## Tropomyosin alpha-3 chain (Tpm3), Mus musculus (entries 1 to 285 of 571)

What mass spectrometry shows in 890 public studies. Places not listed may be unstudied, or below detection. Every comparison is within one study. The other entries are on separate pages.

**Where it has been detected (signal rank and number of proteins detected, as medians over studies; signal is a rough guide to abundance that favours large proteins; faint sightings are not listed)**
* induced regulatory T cells	rank 14 of 3800 (1 study)
* kidney glomerulus	rank 22 of 8800 (1 study)
* peritoneal macrophages	rank 20 of 6800 (1 study)
* muscle-tendon junction	rank 18 of 3400 (1 study)
* mesangial cells	rank 20 of 3500 (1 study)
* skeletal muscle fibers	rank 15 of 1500 (3 studies, 5 to 23)
* blood basophils	rank 25 of 3700 (1 study)
* bEnd.3 cells	rank 34 of 5300 (2 studies, 22 to 47)
* mast cells	rank 42 of 6600 (1 study)
* cultured microglia	rank 44 of 7000 (1 study)
* thymus	rank 47 of 7800 (3 studies, 42 to 140)
* trachea	rank 20 of 1300 (1 study)
* soleus muscle	rank 28 of 2400 (7 studies, 6 to 100)
* blood progenitor cells	rank 54 of 8300 (1 study)
* naive CD8+ T cells	rank 41 of 4700 (2 studies, 23 to 59)
* MutuDC cells	rank 48 of 6400 (1 study)
* splenic red pulp macrophages	rank 48 of 6400 (1 study)
* bone marrow pro/pre-B cells	rank 41 of 4200 (1 study)
* renal proximal tubule cells	rank 29 of 2000 (1 study)
* preosteoclasts	rank 48 of 5600 (1 study)
* gonadal white adipocytes	rank 59 of 7600 (1 study)
* RAW264.7 cells (Mus musculus with Streptococcus suis)	rank 36 of 2800 (1 study)
* γδT17 cells	rank 55 of 6100 (1 study)
* liver-recruited macrophages	rank 49 of 4600 (1 study)
* microglia	rank 62 of 5600 (10 studies, middle half 49 to 94)
* bone marrow neutrophils	rank 52 of 3700 (4 studies, 36 to 200)
* spleen B cells	rank 66 of 5900 (2 studies, 38 to 93)
* AML cells	rank 66 of 5600 (1 study)
* iKras PDAC cells	rank 65 of 5100 (1 study)
* calvarial osteoblasts	rank 65 of 4800 (1 study)
* cortical GFP-negative cells	rank 60 of 3900 (2 studies, 7 to 110)
* splenic marginal zone B cells	rank 67 of 4900 (1 study)
* CD8+ T cells	rank 75 of 6100 (14 studies, middle half 45 to 190)
* marginal zone B cells	rank 68 of 4900 (1 study)
* activated CD4+ T cells	rank 68 of 4600 (2 studies, 49 to 86)
* diaphragm	rank 81 of 6100 (1 study)
* forearm bone	rank 83 of 6400 (1 study)
* GT1-7 cells	rank 64 of 3700 (1 study)
* pancreatic cancer cells	rank 89 of 7100 (1 study)
* pluripotent stem cells	rank 91 of 7000 (1 study)
* T cells	rank 80 of 5100 (4 studies, 47 to 140)
* RAW264.7 cells	rank 80 of 4900 (5 studies, 49 to 520)
* pelvis	rank 90 of 6100 (1 study)
* glomerular endothelial cells	rank 76 of 4000 (1 study)
* Hoxb8-derived macrophages	rank 87 of 5100 (2 studies, 85 to 89)
* lung neutrophils	rank 78 of 4000 (2 studies, 53 to 100)
* podocytes	rank 94 of 5500 (2 studies, 71 to 120)
* skin fibroblasts	rank 94 of 5400 (1 study)
* spinal cord macrophages	rank 120 of 8400 (1 study)
* large intestine	rank 120 of 7300 (1 study)
* lung adenocarcinoma cells	rank 100 of 5500 (1 study)
* thoracic aorta	rank 90 of 4400 (2 studies, 18 to 160)
* small cell lung cancer cells	rank 100 of 5700 (1 study)
* BV-2 cells	rank 110 of 6000 (5 studies, 62 to 800)
* forebrain	rank 98 of 4700 (2 studies, 92 to 100)
* kidney medullary cells	rank 94 of 4200 (1 study)
* jejunum	rank 110 of 5400 (3 studies, 44 to 290)
* skeletal muscle	rank 86 of 3200 (14 studies, middle half 40 to 350)
* CD4+ T cells	rank 120 of 6100 (9 studies, middle half 48 to 200)
* cardiac endothelial cells	rank 70 of 2100 (1 study)
* alveolar macrophages	rank 96 of 4000 (1 study)
* BMA3.1A7 cells	rank 110 of 5500 (1 study)
* NIH-3T3 cells	rank 100 of 4300 (9 studies, middle half 93 to 270)
* head	rank 120 of 5800 (1 study)
* splenic CD4+ T cells	rank 68 of 1700 (1 study)
* preMegE bone marrow progenitors	rank 110 of 4200 (1 study)
* NCU10K cells	rank 100 of 3600 (1 study)
* pancreatic epithelial cells	rank 120 of 5400 (1 study)
* myeloid-derived suppressor cells	rank 31 of 340 (1 study)
* activated B cells	rank 150 of 7800 (2 studies, 120 to 190)
* Ba/F3 cells	rank 130 of 4900 (3 studies, 94 to 910)
* monocytic MDSCs	rank 79 of 1900 (1 study)
* cytotoxic T cells	rank 150 of 6600 (5 studies, 41 to 190)
* mammary tumor cells	rank 98 of 2700 (1 study)
* kidney tubules	rank 150 of 6100 (2 studies, 130 to 160)
* AML12 cells	rank 120 of 3700 (1 study)
* quadriceps muscle	rank 110 of 3100 (3 studies, 13 to 450)
* activated splenocytes	rank 140 of 5000 (1 study)
* calvaria	rank 130 of 4600 (1 study)
* colon crypt stem cells	rank 79 of 1600 (1 study)
* cortical cultures	rank 100 of 2700 (2 studies, 47 to 160)
* liver endothelial cells	rank 130 of 4100 (1 study)
* leukemia stem cells	rank 160 of 6100 (2 studies, 120 to 200)
* posterior presomitic mesoderm	rank 180 of 7400 (1 study)
* gastrocnemius muscle	rank 91 of 1800 (7 studies, 8 to 700)
* colon absorptive progenitor cells	rank 86 of 1600 (1 study)
* neuroblastoma tumor	rank 190 of 8200 (2 studies, 170 to 220)
* hippocampal neurons	rank 190 of 8000 (1 study)
* immortalized bone marrow-derived macrophages	rank 140 of 4400 (5 studies, 78 to 270)
* bone marrow-derived macrophages	rank 130 of 3600 (13 studies, middle half 86 to 300)
* circle of Willis	rank 140 of 4000 (1 study)
* naive CD4+ T cells	rank 130 of 3500 (4 studies, 27 to 430)
* somites	rank 200 of 7500 (1 study)
* embryonic cerebral cortex	rank 180 of 6200 (2 studies, 160 to 190)
* bone marrow-derived dendritic cells	rank 120 of 2900 (2 studies, 83 to 170)
* bone marrow inflammatory monocytes	rank 190 of 6700 (1 study)
* small intestine	rank 170 of 5200 (3 studies, 110 to 340)
* back skin	rank 140 of 3600 (1 study)
* kidney abscess (Mus musculus with Staphylococcus aureus)	rank 110 of 2100 (1 study)
* tenocytes	rank 190 of 6200 (1 study)
* colon enterocytes	rank 94 of 1500 (1 study)
* activated T cells	rank 120 of 2300 (1 study)
* spleen	rank 190 of 6100 (13 studies, middle half 60 to 250)
* anterior presomitic mesoderm	rank 210 of 7500 (1 study)
* Th17 cells	rank 170 of 4600 (2 studies, 140 to 190)
* bone marrow	rank 170 of 4400 (4 studies, 53 to 270)
* abscess interface (Mus musculus with Staphylococcus aureus)	rank 120 of 2200 (1 study)
* distal colon	rank 200 of 6000 (1 study)
* cortical projection neurons	rank 98 of 1400 (1 study)
* triceps brachii muscle	rank 120 of 2000 (1 study)
* proximal colon	rank 200 of 5900 (1 study)
* immortalized macrophages	rank 160 of 3400 (2 studies, 150 to 170)
* T-cell blasts	rank 170 of 4100 (1 study)
* cultured hippocampal neurons	rank 180 of 4400 (1 study)
* colon secretory progenitor cells	rank 92 of 1100 (1 study)
* gastruloids	rank 190 of 5000 (1 study)
* tail tendon	rank 130 of 2300 (1 study)
* colon tuft cells	rank 80 of 830 (1 study)
* embryonic stem cells	rank 200 of 4900 (26 studies, middle half 150 to 390)
* C2C12 myoblasts	rank 120 of 1700 (1 study)
* hematopoietic progenitor cells	rank 230 of 6600 (1 study)
* cortical cultures (Mus musculus with Human alphaherpesvirus 1)	rank 180 of 4100 (1 study)
* C2C12 cells	rank 240 of 7200 (1 study)
* lung fibroblasts	rank 240 of 7100 (1 study)
* lung	rank 210 of 5000 (21 studies, middle half 100 to 260)
* Hoxb8-derived neutrophils	rank 180 of 3900 (1 study)
* fibroblasts	rank 240 of 6400 (2 studies, 68 to 400)
* preCFU-E bone marrow progenitors	rank 200 of 4400 (1 study)
* intestinal dendritic cells	rank 73 of 580 (1 study)
* bone marrow-derived dendritic cells (Mus musculus with Murine coronavirus)	rank 160 of 2600 (1 study)
* cardiomyocytes	rank 230 of 5500 (3 studies, 150 to 1700)
* forepaw	rank 180 of 3500 (1 study)
* J774A.1 cells	rank 240 of 5900 (1 study)
* C2C12 myotubes	rank 190 of 3700 (4 studies, 93 to 950)
* hepatoma cells	rank 290 of 8600 (1 study)
* intestine	rank 280 of 7600 (3 studies, 230 to 1200)
* neural stem cells	rank 200 of 4000 (3 studies, 140 to 240)
* embryonic fibroblasts	rank 220 of 4700 (25 studies, middle half 110 to 360)
* Purkinje cells	rank 170 of 2600 (1 study)
* Hoxb8 progenitor cells	rank 230 of 4800 (1 study)
* neural progenitor cells	rank 220 of 4600 (2 studies, 92 to 360)
* striatum	rank 230 of 4700 (11 studies, middle half 160 to 310)
* natural killer cells	rank 230 of 4600 (2 studies, 47 to 410)
* bone marrow stromal cells	rank 95 of 800 (1 study)
* thalamus	rank 250 of 5200 (2 studies, 190 to 300)
* MEF cells	rank 250 of 5100 (1 study)
* colon	rank 200 of 3200 (11 studies, middle half 140 to 250)
* glomeruli	rank 360 of 9700 (1 study)
* ileum	rank 140 of 1600 (3 studies, 71 to 320)
* blastocyst	rank 230 of 4200 (5 studies, 18 to 780)
* hepatocytes	rank 300 of 6600 (3 studies, 230 to 910)
* Neuro-2a cells	rank 220 of 3500 (3 studies, 220 to 720)
* RIL-175 cells	rank 160 of 1900 (1 study)
* peritoneal exudate cells	rank 250 of 4700 (1 study)
* peritoneal mast cells	rank 260 of 4700 (1 study)
* cortical astrocytes	rank 240 of 3900 (2 studies, 120 to 350)
* hippocampus	rank 250 of 4200 (44 studies, middle half 170 to 480)
* paw skin	rank 320 of 6900 (2 studies, 300 to 340)
* stomach	rank 340 of 7700 (3 studies, 130 to 630)
* kidney	rank 280 of 5100 (25 studies, middle half 160 to 510)
* macrophages	rank 290 of 5500 (2 studies, 47 to 530)
* heart infarct border zone	rank 210 of 2900 (1 study)
* cerebral cortex	rank 270 of 4500 (15 studies, middle half 180 to 410)
* prostate	rank 220 of 3100 (2 studies, 180 to 270)
* gonadal adipose tissue	rank 320 of 6400 (1 study)
* heart left ventricle	rank 220 of 2900 (7 studies, 25 to 2200)
* cortical neurons	rank 290 of 5200 (8 studies, middle half 280 to 370)
* intestinal organoids	rank 280 of 4600 (3 studies, 150 to 510)
* synovial fluid	rank 180 of 2000 (1 study)
* aorta	rank 220 of 2800 (6 studies, 19 to 430)
* rectus femoris muscle	rank 220 of 2700 (1 study)
* glomerulus	rank 280 of 4200 (5 studies, 23 to 880)
* lung tumor	rank 300 of 5000 (2 studies, 70 to 540)
* pericytes	rank 300 of 5000 (1 study)
* Hepa 1-6 cells	rank 340 of 6100 (2 studies, 200 to 480)
* ML-1 cells	rank 380 of 7000 (1 study)
* astrocytes	rank 370 of 6800 (2 studies, 320 to 430)
* tendon	rank 250 of 3000 (2 studies, 49 to 450)
* midbrain	rank 330 of 5100 (1 study)
* saliva	rank 240 of 2700 (1 study)
* cortico-hippocampal neurons	rank 290 of 3800 (1 study)
* cecum	rank 310 of 4200 (1 study)
* bone marrow-derived macrophages (Mus musculus with Mycobacterium avium)	rank 220 of 2100 (1 study)
* brain	rank 320 of 4400 (44 studies, middle half 170 to 530)
* corpus callosum	rank 350 of 5100 (2 studies, 310 to 390)
* muscle	rank 290 of 3500 (2 studies, 160 to 420)
* Pfa1 cells	rank 310 of 4100 (1 study)
* frontal cortex	rank 320 of 4200 (3 studies, 98 to 390)
* skin	rank 260 of 2700 (3 studies, 230 to 540)
* B cells	rank 390 of 6000 (3 studies, 23 to 460)
* hypothalamus	rank 300 of 3600 (8 studies, middle half 250 to 340)
* intestinal crypts	rank 310 of 3800 (2 studies, 240 to 380)
* epididymal white adipose tissue	rank 340 of 4600 (4 studies, 210 to 580)
* hippocampal CA pyramidal cell layer	rank 320 of 3800 (1 study)
* Paneth cells	rank 360 of 4600 (1 study)
* cardiac outflow tract	rank 420 of 6200 (1 study)
* ventral tegmental area	rank 300 of 3200 (1 study)
* intestinal epithelial cells	rank 450 of 7300 (1 study)
* fetal liver HSPCs	rank 320 of 3800 (1 study)
* sciatic nerve	rank 420 of 6400 (5 studies, 140 to 850)
* tibialis anterior muscle	rank 240 of 2000 (3 studies, 210 to 300)
* cochlea	rank 190 of 1300 (1 study)
* pancreatic islets	rank 410 of 5700 (6 studies, 180 to 880)
* colon (Mus musculus with Citrobacter rodentium)	rank 380 of 4700 (1 study)
* heart	rank 320 of 3400 (36 studies, middle half 170 to 820)
* Paneth cells (Mus musculus with Salmonella enterica)	rank 380 of 4600 (1 study)
* spinal cord	rank 320 of 3300 (6 studies, 170 to 620)
* hematopoietic stem cells	rank 220 of 1500 (3 studies, 140 to 650)
* medial prefrontal cortex	rank 280 of 2400 (1 study)
* cerebellum	rank 340 of 3600 (11 studies, middle half 210 to 370)
* dentate gyrus granule cell layer	rank 350 of 3700 (1 study)
* cornea	rank 180 of 1000 (2 studies, 100 to 260)
* small intestine epithelium	rank 380 of 4200 (2 studies, 370 to 380)
* granulosa cells	rank 330 of 3200 (1 study)
* femur	rank 370 of 3700 (2 studies, 52 to 680)
* superior mesenteric artery	rank 300 of 2400 (1 study)
* bone marrow monocytes	rank 390 of 4100 (1 study)
* muscle stem cells	rank 470 of 5900 (2 studies, 150 to 790)
* nucleus accumbens	rank 280 of 1900 (3 studies, 260 to 370)
* N9 microglia	rank 520 of 6300 (1 study)
* LM3 cells	rank 500 of 5800 (1 study)
* dentate gyrus	rank 460 of 4700 (1 study)
* motor cortex	rank 300 of 2100 (1 study)
* LSK hematopoietic stem and progenitor cells	rank 270 of 1500 (1 study)
* blood myeloid cells	rank 550 of 6000 (1 study)
* colonic mucus	rank 280 of 1500 (1 study)
* cortical neurons (Mus musculus with West Nile virus)	rank 500 of 4800 (1 study)
* left atrium	rank 530 of 5500 (1 study)
* ovary	rank 600 of 6900 (2 studies, 500 to 700)
* suprachiasmatic nucleus	rank 280 of 1500 (1 study)
* ventral mesencephalon	rank 280 of 1500 (1 study)
* colon epithelial cells	rank 520 of 4700 (5 studies, 300 to 1500)
* gonadal white adipose tissue	rank 240 of 1000 (1 study)
* dorsal root ganglion	rank 680 of 7900 (3 studies, 460 to 690)
* medial forebrain bundle	rank 290 of 1500 (1 study)
* kidney cortex	rank 320 of 1700 (2 studies, 210 to 420)
* amniotic fluid	rank 180 of 530 (1 study)
* caudate putamen	rank 300 of 1500 (1 study)
* CT26 cells	rank 360 of 2100 (1 study)
* brainstem	rank 560 of 5000 (2 studies)
* reprogrammed hepatocytes	rank 490 of 3800 (1 study)
* pre-B cells	rank 440 of 3000 (2 studies, 100 to 770)
* CLU177 cells	rank 520 of 4100 (1 study)
* mIMCD-3 cells	rank 580 of 5100 (2 studies, 350 to 810)
* inhibitory forebrain neurons	rank 500 of 3800 (1 study)
* cerebrospinal fluid	rank 360 of 1800 (3 studies, 340 to 630)
* bronchoalveolar lavage fluid	rank 270 of 1100 (3 studies, 140 to 290)
* liver	rank 540 of 4300 (87 studies, middle half 390 to 950)
* MIN6 cells	rank 640 of 5600 (2 studies, 350 to 940)
* hippocampal slice culture	rank 360 of 1800 (1 study)
* Y1 cells	rank 510 of 3400 (1 study)
* cortex	rank 440 of 2500 (5 studies, 190 to 1300)
* pancreatic cancer organoids	rank 640 of 5100 (1 study)
* cancer-associated fibroblasts	rank 690 of 5500 (1 study)
* cornea (Mus musculus with Homo sapiens)	rank 270 of 830 (1 study)
* urine	rank 420 of 2000 (1 study)
* NSC-34 cells	rank 740 of 6300 (1 study)
* subcutaneous white adipose tissue	rank 720 of 5900 (2 studies, 390 to 1000)
* MH22a cells	rank 750 of 6300 (1 study)
* intestinal smooth muscle	rank 300 of 960 (1 study)
* B16 cells	rank 720 of 5600 (1 study)
* ileum (Mus musculus with Schistosoma mansoni)	rank 320 of 1100 (1 study)
* testis	rank 760 of 5900 (7 studies, 110 to 3400)
* tear fluid	rank 360 of 1300 (2 studies, 280 to 440)
* IMG microglial cells	rank 900 of 7700 (2 studies, 830 to 970)
* Hoxb8-FL cells	rank 520 of 2600 (1 study)
* Pfa1 embryonic fibroblasts	rank 450 of 1900 (1 study)
* spermatocytes	rank 900 of 7000 (1 study)
* reticulocytes	rank 480 of 2000 (1 study)
* sublingual gland	rank 670 of 3900 (1 study)
* morula	rank 630 of 3300 (3 studies, 330 to 760)
* brain endothelial cells	rank 740 of 4300 (5 studies, 66 to 1500)
* brown adipose tissue	rank 660 of 3300 (9 studies, middle half 190 to 1100)
* LLC cells	rank 860 of 5500 (1 study)
* left ventricle	rank 800 of 4700 (6 studies, 280 to 1100)
* primary myoblasts	rank 840 of 5000 (2 studies, 190 to 1500)
* right ventricle	rank 840 of 4800 (4 studies, 510 to 1100)
* Th2 cells	rank 1000 of 7200 (2 studies, 81 to 2000)
* oocytes	rank 570 of 2000 (7 studies, 240 to 1400)
* visceral adipose tissue	rank 1000 of 6300 (2 studies, 830 to 1200)
* EpH4 cells	rank 540 of 1800 (1 study)
* type II pneumocytes	rank 520 of 1600 (1 study)
* spinal cord neural stem cells	rank 940 of 5400 (1 study)
* MC3T3 cells	rank 280 of 480 (1 study)
* MPC3 cells	rank 670 of 2500 (1 study)